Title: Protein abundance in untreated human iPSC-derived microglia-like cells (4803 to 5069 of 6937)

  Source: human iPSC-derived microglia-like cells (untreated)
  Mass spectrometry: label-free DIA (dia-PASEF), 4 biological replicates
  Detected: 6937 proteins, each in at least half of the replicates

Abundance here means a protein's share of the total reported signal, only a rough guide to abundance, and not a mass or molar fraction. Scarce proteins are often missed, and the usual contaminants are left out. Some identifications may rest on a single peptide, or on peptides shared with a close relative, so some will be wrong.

  RBM33, RNA-binding protein 33 [Q96EV2]	12 ppm
  PTK2, Focal adhesion kinase 1 [Q05397]	12 ppm
  RAB30, Ras-related protein Rab-30 [Q15771]	12 ppm
  GPA33, Cell surface A33 antigen [Q99795]	12 ppm
  CLEC11A, C-type lectin domain family 11 member A [Q9Y240]	12 ppm
  FGGY, FGGY carbohydrate kinase domain-containing protein [Q96C11]	12 ppm
  DNAAF10, Dynein axonemal assembly factor 10 [Q96MX6]	12 ppm
  MTMR12, Myotubularin-related protein 12 [Q9C0I1]	12 ppm
  FAM107B, Protein FAM107B [Q9H098]	12 ppm
  CIB1, Calcium and integrin-binding protein 1 [Q99828]	12 ppm
  ZEB2, Zinc finger E-box-binding homeobox 2 [O60315]	12 ppm
  ADAMTS9, A disintegrin and metalloproteinase with thrombospondin motifs 9 [Q9P2N4]	12 ppm
  ATE1, Arginyl-tRNA--protein transferase 1 [O95260]	12 ppm
  MORF4L2, Mortality factor 4-like protein 2 [Q15014]	12 ppm
  LONP2, Lon protease homolog 2, peroxisomal [Q86WA8]	12 ppm
  CDC34, Ubiquitin-conjugating enzyme E2 R1 [P49427]	12 ppm
  GPR107, Protein GPR107 [Q5VW38]	12 ppm
  SRA1, Steroid receptor RNA activator 1 [Q9HD15]	12 ppm
  TMEM263, Transmembrane protein 263 [Q8WUH6]	12 ppm
  IQSEC1, IQ motif and SEC7 domain-containing protein 1 [Q6DN90]	12 ppm
  PFDN6, Prefoldin subunit 6 [O15212]	12 ppm
  MPEG1, Macrophage-expressed gene 1 protein [Q2M385]	12 ppm
  XXYLT1, Xyloside xylosyltransferase 1 [Q8NBI6]	12 ppm
  TTC7A, Tetratricopeptide repeat protein 7A [Q9ULT0]	12 ppm
  CAMKK1, Calcium/calmodulin-dependent protein kinase kinase 1 [Q8N5S9]	12 ppm
  NMRAL1, NmrA-like family domain-containing protein 1 [Q9HBL8]	12 ppm
  CPB2, Carboxypeptidase B2 [Q96IY4]	12 ppm
  GSTT2/GSTT2B, Glutathione S-transferase theta-2 [P0CG29]	12 ppm
  THADA, tRNA (32-2'-O)-methyltransferase regulator THADA [Q6YHU6]	12 ppm
  REXO2, Oligoribonuclease, mitochondrial [Q9Y3B8]	12 ppm
  NFIC, Nuclear factor 1 C-type [P08651]	12 ppm
  TDP1, Tyrosyl-DNA phosphodiesterase 1 [Q9NUW8]	12 ppm
  MAU2, MAU2 chromatid cohesion factor homolog [Q9Y6X3]	12 ppm
  IGFBP3, Insulin-like growth factor-binding protein 3 [P17936]	12 ppm
  PTMA, Prothymosin alpha [P06454]	12 ppm
  CROCC, Rootletin [Q5TZA2]	12 ppm
  MAP3K11, Mitogen-activated protein kinase kinase kinase 11 [Q16584]	12 ppm
  TNIP1, TNFAIP3-interacting protein 1 [Q15025]	12 ppm
  QNG1, Queuosine 5'-phosphate N-glycosylase/hydrolase [Q5T6V5]	12 ppm
  NFX1, Transcriptional repressor NF-X1 [Q12986]	12 ppm
  ZNF148, Zinc finger protein 148 [Q9UQR1]	12 ppm
  UBE2A, Ubiquitin-conjugating enzyme E2 A [P49459]	12 ppm
  TBP, TATA-box-binding protein [P20226]	12 ppm
  CGAS, Cyclic GMP-AMP synthase [Q8N884]	12 ppm
  PFDN5, Prefoldin subunit 5 [Q99471]	12 ppm
  TBCK, TBC domain-containing protein kinase-like protein [Q8TEA7]	12 ppm
  ZDHHC3, Palmitoyltransferase ZDHHC3 [Q9NYG2]	12 ppm
  ARHGAP31, Rho GTPase-activating protein 31 [Q2M1Z3]	12 ppm
  S100A10, Protein S100-A10 [P60903]	12 ppm
  DHX8, ATP-dependent RNA helicase DHX8 [Q14562]	11 ppm
  UBE2F, NEDD8-conjugating enzyme UBE2F [Q969M7]	11 ppm
  RINT1, RAD50-interacting protein 1 [Q6NUQ1]	11 ppm
  CHPT1, Cholinephosphotransferase 1 [Q8WUD6]	11 ppm
  ZNF740, Zinc finger protein 740 [Q8NDX6]	11 ppm
  YIF1A, Protein YIF1A [O95070]	11 ppm
  ERVK-10/HERVK_113/ERVK-7, Endogenous retrovirus group K member 10 Pro protein [P10265]	11 ppm
  MICAL2, [F-actin]-monooxygenase MICAL2 [O94851]	11 ppm
  IFT25, Intraflagellar transport protein 25 homolog [Q9Y547]	11 ppm
  ATP6V1F, V-type proton ATPase subunit F [Q16864]	11 ppm
  DPH6, Diphthine--ammonia ligase [Q7L8W6]	11 ppm
  RBM6, RNA-binding protein 6 [P78332]	11 ppm
  NF2, Merlin [P35240]	11 ppm
  ZMYND8, MYND-type zinc finger-containing chromatin reader ZMYND8 [Q9ULU4]	11 ppm
  AHCTF1, Protein ELYS [Q8WYP5]	11 ppm
  IGSF6, Immunoglobulin superfamily member 6 [O95976]	11 ppm
  MRPL12, Large ribosomal subunit protein bL12m [P52815]	11 ppm
  SIRT1, NAD-dependent protein deacetylase sirtuin-1 [Q96EB6]	11 ppm
  GPR89A/GPR89B, Golgi pH regulator A [B7ZAQ6]	11 ppm
  MRI1, Methylthioribose-1-phosphate isomerase [Q9BV20]	11 ppm
  APOBEC3G, DNA dC->dU-editing enzyme APOBEC-3G [Q9HC16]	11 ppm
  FBXL20, F-box/LRR-repeat protein 20 [Q96IG2]	11 ppm
  ARNT, Aryl hydrocarbon receptor nuclear translocator [P27540]	11 ppm
  NOC3L, Nucleolar complex protein 3 homolog [Q8WTT2]	11 ppm
  COQ9, Ubiquinone biosynthesis protein COQ9, mitochondrial [O75208]	11 ppm
  CASP9, Caspase-9 [P55211]	11 ppm
  GRK3, G protein-coupled receptor kinase 3 [P35626]	11 ppm
  UPF3B, Regulator of nonsense transcripts 3B [Q9BZI7]	11 ppm
  TM7SF2, Delta(14)-sterol reductase TM7SF2 [O76062]	11 ppm
  DSN1, Kinetochore-associated protein DSN1 homolog [Q9H410]	11 ppm
  PEX6, Peroxisomal ATPase PEX6 [Q13608]	11 ppm
  PRKAR2B, cAMP-dependent protein kinase type II-beta regulatory subunit [P31323]	11 ppm
  RAB3A, Ras-related protein Rab-3A [P20336]	11 ppm
  GLMP, Glycosylated lysosomal membrane protein [Q8WWB7]	11 ppm
  PBX2, Pre-B-cell leukemia transcription factor 2 [P40425]	11 ppm
  PLXNA1, Plexin-A1 [Q9UIW2]	11 ppm
  FBXO2, F-box only protein 2 [Q9UK22]	11 ppm
  ECM1, Extracellular matrix protein 1 [Q16610]	11 ppm
  BGN, Biglycan [P21810]	11 ppm
  COG6, Conserved oligomeric Golgi complex subunit 6 [Q9Y2V7]	11 ppm
  SPAG7, Sperm-associated antigen 7 [O75391]	11 ppm
  BRAF, Serine/threonine-protein kinase B-raf [P15056]	11 ppm
  NOL11, Nucleolar protein 11 [Q9H8H0]	11 ppm
  CEMIP2, Cell surface hyaluronidase CEMIP2 [Q9UHN6]	11 ppm
  PACS2, Phosphofurin acidic cluster sorting protein 2 [Q86VP3]	11 ppm
  CWC27, Spliceosome-associated protein CWC27 homolog [Q6UX04]	11 ppm
  ZMYM4, Zinc finger MYM-type protein 4 [Q5VZL5]	11 ppm
  TAX1BP1, Tax1-binding protein 1 [Q86VP1]	11 ppm
  AP4M1, AP-4 complex subunit mu-1 [O00189]	11 ppm
  LYPLA2, Acyl-protein thioesterase 2 [O95372]	11 ppm
  PBLD, Phenazine biosynthesis-like domain-containing protein [P30039]	11 ppm
  YJU2, Splicing factor YJU2 [Q9BW85]	11 ppm
  YIPF6, Protein YIPF6 [Q96EC8]	11 ppm
  ALG9, Alpha-1,2-mannosyltransferase ALG9 [Q9H6U8]	11 ppm
  LYRM4, LYR motif-containing protein 4 [Q9HD34]	11 ppm
  PLSCR3, Phospholipid scramblase 3 [Q9NRY6]	11 ppm
  SPEN, Msx2-interacting protein [Q96T58]	11 ppm
  TTC39C, Tetratricopeptide repeat protein 39C [Q8N584]	11 ppm
  ITPRID2, Protein ITPRID2 [P28290]	11 ppm
  UBE2G1, Ubiquitin-conjugating enzyme E2 G1 [P62253]	11 ppm
  TRIM56, E3 ubiquitin-protein ligase TRIM56 [Q9BRZ2]	11 ppm
  TOR2A, Torsin-2A [Q5JU69]	11 ppm
  PSMG3, Proteasome assembly chaperone 3 [Q9BT73]	11 ppm
  DROSHA, Ribonuclease 3 [Q9NRR4]	11 ppm
  MKLN1, Muskelin [Q9UL63]	11 ppm
  KDM3A, Lysine-specific demethylase 3A [Q9Y4C1]	11 ppm
  TMEM175, Endosomal/lysosomal proton channel TMEM175 [Q9BSA9]	11 ppm
  ANAPC5, Anaphase-promoting complex subunit 5 [Q9UJX4]	11 ppm
  TRUB1, Pseudouridylate synthase TRUB1 [Q8WWH5]	11 ppm
  AKTIP, AKT-interacting protein [Q9H8T0]	11 ppm
  POLR1G, DNA-directed RNA polymerase I subunit RPA34 [O15446]	11 ppm
  XPO6, Exportin-6 [Q96QU8]	11 ppm
  ERI3, ERI1 exoribonuclease 3 [O43414]	11 ppm
  RBCK1, RanBP-type and C3HC4-type zinc finger-containing protein 1 [Q9BYM8]	11 ppm
  DUS1L, tRNA-dihydrouridine(16/17) synthase [NAD(P)(+)]-like [Q6P1R4]	11 ppm
  SLC25A29, Mitochondrial basic amino acids transporter [Q8N8R3]	11 ppm
  MPV17L2, Mpv17-like protein 2 [Q567V2]	11 ppm
  ORC4, Origin recognition complex subunit 4 [O43929]	11 ppm
  SIRT6, NAD-dependent protein deacylase sirtuin-6 [Q8N6T7]	11 ppm
  ETNK1, Ethanolamine kinase 1 [Q9HBU6]	11 ppm
  SYVN1, E3 ubiquitin-protein ligase synoviolin [Q86TM6]	11 ppm
  UBE2H, Ubiquitin-conjugating enzyme E2 H [P62256]	11 ppm
  CTTNBP2NL, CTTNBP2 N-terminal-like protein [Q9P2B4]	11 ppm
  BRI3, Membrane protein BRI3 [O95415]	11 ppm
  DCP2, m7GpppN-mRNA hydrolase [Q8IU60]	11 ppm
  MCUR1, Mitochondrial calcium uniporter regulator 1 [Q96AQ8]	11 ppm
  DNTTIP2, Deoxynucleotidyltransferase terminal-interacting protein 2 [Q5QJE6]	11 ppm
  STAU2, Double-stranded RNA-binding protein Staufen homolog 2 [Q9NUL3]	11 ppm
  AKAP17A, A-kinase anchor protein 17A [Q02040]	11 ppm
  CNOT2, CCR4-NOT transcription complex subunit 2 [Q9NZN8]	11 ppm
  TRMU, Mitochondrial tRNA-specific 2-thiouridylase 1 [O75648]	11 ppm
  TIMM9, Mitochondrial import inner membrane translocase subunit Tim9 [Q9Y5J7]	11 ppm
  SLC18A2, Synaptic vesicular amine transporter [Q05940]	11 ppm
  UBXN7, UBX domain-containing protein 7 [O94888]	11 ppm
  MRM2, rRNA methyltransferase 2, mitochondrial [Q9UI43]	11 ppm
  ITM2B, Integral membrane protein 2B [Q9Y287]	11 ppm
  TSR2, Pre-rRNA-processing protein TSR2 homolog [Q969E8]	11 ppm
  RXRB, Retinoic acid receptor RXR-beta [P28702]	11 ppm
  SNX29, Sorting nexin-29 [Q8TEQ0]	11 ppm
  CYP51A1, Lanosterol 14-alpha demethylase [Q16850]	11 ppm
  POLR3C, DNA-directed RNA polymerase III subunit RPC3 [Q9BUI4]	11 ppm
  FOLR2, Folate receptor beta [P14207]	11 ppm
  MPHOSPH8, M-phase phosphoprotein 8 [Q99549]	11 ppm
  IDS, Iduronate 2-sulfatase [P22304]	11 ppm
  CTDSP1, Carboxy-terminal domain RNA polymerase II polypeptide A small phosphatase 1 [Q9GZU7]	11 ppm
  GCHFR, GTP cyclohydrolase 1 feedback regulatory protein [P30047]	11 ppm
  CUTA, Protein CutA [O60888]	11 ppm
  TEAD4, Transcriptional enhancer factor TEF-3 [Q15561]	11 ppm
  ABCG1, ATP-binding cassette sub-family G member 1 [P45844]	11 ppm
  POGLUT3, Protein O-glucosyltransferase 3 [Q7Z4H8]	11 ppm
  ITFG2, KICSTOR complex protein ITFG2 [Q969R8]	11 ppm
  SDF4, 45 kDa calcium-binding protein [Q9BRK5]	11 ppm
  KDELR2, ER lumen protein-retaining receptor 2 [P33947]	11 ppm
  MIF4GD, MIF4G domain-containing protein [A9UHW6]	11 ppm
  FBLN1, Fibulin-1 [P23142]	11 ppm
  RECQL5, ATP-dependent DNA helicase Q5 [O94762]	11 ppm
  SLC36A1, Proton-coupled amino acid transporter 1 [Q7Z2H8]	11 ppm
  SLC25A15, Mitochondrial ornithine transporter 1 [Q9Y619]	11 ppm
  MTPN, Myotrophin [P58546]	11 ppm
  RCBTB2, RCC1 and BTB domain-containing protein 2 [O95199]	11 ppm
  LLGL1, Lethal(2) giant larvae protein homolog 1 [Q15334]	11 ppm
  USP34, Ubiquitin carboxyl-terminal hydrolase 34 [Q70CQ2]	11 ppm
  IFI27L2, Interferon alpha-inducible protein 27-like protein 2 [Q9H2X8]	11 ppm
  UHRF2, E3 ubiquitin-protein ligase UHRF2 [Q96PU4]	11 ppm
  HERC2, E3 ubiquitin-protein ligase HERC2 [O95714]	11 ppm
  SNX20, Sorting nexin-20 [Q7Z614]	11 ppm
  PMS2, Mismatch repair endonuclease PMS2 [P54278]	11 ppm
  PPTC7, Protein phosphatase PTC7 homolog [Q8NI37]	11 ppm
  CROT, Peroxisomal carnitine O-octanoyltransferase [Q9UKG9]	11 ppm
  MB21D2, Nucleotidyltransferase MB21D2 [Q8IYB1]	11 ppm
  KMO, Kynurenine 3-monooxygenase [O15229]	11 ppm
  ARID4B, AT-rich interactive domain-containing protein 4B [Q4LE39]	11 ppm
  RANBP10, Ran-binding protein 10 [Q6VN20]	11 ppm
  IREB2, Iron-responsive element-binding protein 2 [P48200]	11 ppm
  DCAF13, DDB1- and CUL4-associated factor 13 [Q9NV06]	11 ppm
  LYRM2, LYR motif-containing protein 2 [Q9NU23]	11 ppm
  CLCN3, H(+)/Cl(-) exchange transporter 3 [P51790]	11 ppm
  CMC1, COX assembly mitochondrial protein homolog [Q7Z7K0]	11 ppm
  MPZL1, Myelin protein zero-like protein 1 [O95297]	11 ppm
  RPP25, Ribonuclease P protein subunit p25 [Q9BUL9]	11 ppm
  SLC25A46, Mitochondrial outer membrane protein SLC25A46 [Q96AG3]	11 ppm
  MRPL35, Large ribosomal subunit protein bL35m [Q9NZE8]	10 ppm
  MLH1, DNA mismatch repair protein Mlh1 [P40692]	10 ppm
  FCHO1, F-BAR domain only protein 1 [O14526]	10 ppm
  MSI2, RNA-binding protein Musashi homolog 2 [Q96DH6]	10 ppm
  COQ10B, Coenzyme Q-binding protein COQ10 homolog B, mitochondrial [Q9H8M1]	10 ppm
  KLHDC4, Kelch domain-containing protein 4 [Q8TBB5]	10 ppm
  GTF3A, Transcription factor IIIA [Q92664]	10 ppm
  ZMYM2, Zinc finger MYM-type protein 2 [Q9UBW7]	10 ppm
  OLR1, Oxidized low-density lipoprotein receptor 1 [P78380]	10 ppm
  PEX1, Peroxisomal ATPase PEX1 [O43933]	10 ppm
  HOOK3, Protein Hook homolog 3 [Q86VS8]	10 ppm
  ZC3H7B, Zinc finger CCCH domain-containing protein 7B [Q9UGR2]	10 ppm
  CNOT7, CCR4-NOT transcription complex subunit 7 [Q9UIV1]	10 ppm
  EMC10, ER membrane protein complex subunit 10 [Q5UCC4]	10 ppm
  USP40, Ubiquitin carboxyl-terminal hydrolase 40 [Q9NVE5]	10 ppm
  CCDC97, Coiled-coil domain-containing protein 97 [Q96F63]	10 ppm
  RABEP1, Rab GTPase-binding effector protein 1 [Q15276]	10 ppm
  CHD1, Chromodomain-helicase-DNA-binding protein 1 [O14646]	10 ppm
  MTARC2, Mitochondrial amidoxime reducing component 2 [Q969Z3]	10 ppm
  MNAT1, CDK-activating kinase assembly factor MAT1 [P51948]	10 ppm
  PPAN, Suppressor of SWI4 1 homolog [Q9NQ55]	10 ppm
  FCHSD2, F-BAR and double SH3 domains protein 2 [O94868]	10 ppm
  RHOB, Rho-related GTP-binding protein RhoB [P62745]	10 ppm
  COL20A1, Collagen alpha-1(XX) chain [Q9P218]	10 ppm
  LCLAT1, Lysocardiolipin acyltransferase 1 [Q6UWP7]	10 ppm
  MKNK1, MAP kinase-interacting serine/threonine-protein kinase 1 [Q9BUB5]	10 ppm
  FBXO4, F-box only protein 4 [Q9UKT5]	10 ppm
  ALG12, Dol-P-Man:Man(7)GlcNAc(2)-PP-Dol alpha-1,6-mannosyltransferase [Q9BV10]	10 ppm
  SLC25A51, Mitochondrial nicotinamide adenine dinucleotide transporter SLC25A51 [Q9H1U9]	10 ppm
  TICAM2, TIR domain-containing adapter molecule 2 [Q86XR7]	10 ppm
  REEP4, Receptor expression-enhancing protein 4 [Q9H6H4]	10 ppm
  FERMT2, Fermitin family homolog 2 [Q96AC1]	10 ppm
  RIT1, GTP-binding protein Rit1 [Q92963]	10 ppm
  BPNT2, Golgi-resident adenosine 3',5'-bisphosphate 3'-phosphatase [Q9NX62]	10 ppm
  SETD1A, Histone-lysine N-methyltransferase SETD1A [O15047]	10 ppm
  EPHX2, Bifunctional epoxide hydrolase 2 [P34913]	10 ppm
  FAM98C, Protein FAM98C [Q17RN3]	10 ppm
  PPP1R12B, Protein phosphatase 1 regulatory subunit 12B [O60237]	10 ppm
  LMBRD1, Lysosomal cobalamin transport escort protein LMBD1 [Q9NUN5]	10 ppm
  STAT5B, Signal transducer and activator of transcription 5B [P51692]	10 ppm
  TACC1, Transforming acidic coiled-coil-containing protein 1 [O75410]	10 ppm
  DDX52, Probable ATP-dependent RNA helicase DDX52 [Q9Y2R4]	10 ppm
  EPG5, Ectopic P granules protein 5 homolog [Q9HCE0]	10 ppm
  MAZ, Myc-associated zinc finger protein [P56270]	10 ppm
  NLRP3, NACHT, LRR and PYD domains-containing protein 3 [Q96P20]	10 ppm
  EDC3, Enhancer of mRNA-decapping protein 3 [Q96F86]	10 ppm
  PIAS2, E3 SUMO-protein ligase PIAS2 [O75928]	10 ppm
  KLF13, Krueppel-like factor 13 [Q9Y2Y9]	10 ppm
  IMP4, U3 small nucleolar ribonucleoprotein protein IMP4 [Q96G21]	10 ppm
  FBXL12, F-box/LRR-repeat protein 12 [Q9NXK8]	10 ppm
  NUDCD3, NudC domain-containing protein 3 [Q8IVD9]	10 ppm
  CNEP1R1, Nuclear envelope phosphatase-regulatory subunit 1 [Q8N9A8]	10 ppm
  LRRC8D, Volume-regulated anion channel subunit LRRC8D [Q7L1W4]	10 ppm
  TIMM8B, Mitochondrial import inner membrane translocase subunit Tim8 B [Q9Y5J9]	10 ppm
  PCNT, Pericentrin [O95613]	10 ppm
  YBX3, Y-box-binding protein 3 [P16989]	10 ppm
  SLC30A6, Zinc transporter 6 [Q6NXT4]	10 ppm
  DDB2, DNA damage-binding protein 2 [Q92466]	10 ppm
  TMEM179B, Transmembrane protein 179B [Q7Z7N9]	10 ppm
  FRRS1, Ferric-chelate reductase 1 [Q6ZNA5]	10 ppm
  SPRYD7, SPRY domain-containing protein 7 [Q5W111]	10 ppm
  METTL26, Methyltransferase-like 26 [Q96S19]	10 ppm
  NECTIN2, Nectin-2 [Q92692]	10 ppm
  ARHGEF11, Rho guanine nucleotide exchange factor 11 [O15085]	10 ppm
  HPS5, BLOC-2 complex member HPS5 [Q9UPZ3]	10 ppm
  NELFE, Negative elongation factor E [P18615]	10 ppm
  ANAPC10, Anaphase-promoting complex subunit 10 [Q9UM13]	10 ppm
  SLC43A3, Equilibrative nucleobase transporter 1 [Q8NBI5]	10 ppm
  LIN28A, Protein lin-28 homolog A [Q9H9Z2]	10 ppm
  MYH1, Myosin-1 [P12882]	10 ppm
  ARPP19, cAMP-regulated phosphoprotein 19 [P56211]	10 ppm
  SLC9A7, Sodium/hydrogen exchanger 7 [Q96T83]	10 ppm
  POP7, Ribonuclease P protein subunit p20 [O75817]	9.9 ppm
  RPS6KA5, Ribosomal protein S6 kinase alpha-5 [O75582]	9.9 ppm
  STX16, Syntaxin-16 [O14662]	9.9 ppm
  TREX1, Three-prime repair exonuclease 1 [Q9NSU2]	9.9 ppm
  SEC14L1, SEC14-like protein 1 [Q92503]	9.9 ppm